DG 38:0

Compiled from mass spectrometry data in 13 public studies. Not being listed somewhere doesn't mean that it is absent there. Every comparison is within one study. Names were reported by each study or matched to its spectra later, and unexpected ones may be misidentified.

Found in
  blood plasma (Homo sapiens) [3 studies]
  sciatic nerve (Mus musculus) [2 studies]
  Huh7 cells (Homo sapiens) [1 study]
  Huh-7 Lok cells (Homo sapiens) [1 study]
  hepatocytes (Homo sapiens) [1 study]
  dorsal root ganglion (Mus musculus) [1 study]
  blood plasma (Mus musculus) [1 study]
  macrophages (Mus musculus) [1 study]
  kidney (Mus musculus) [1 study]
  liver (Mus musculus) [1 study]
  blood plasma (Rattus norvegicus) [1 study]
  supraspinatus muscle (Rattus norvegicus) [1 study]
  distal colon (Rattus norvegicus) [1 study]

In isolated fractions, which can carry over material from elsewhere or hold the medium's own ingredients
  corpus luteum, lipid droplets (Bos taurus) [1 study]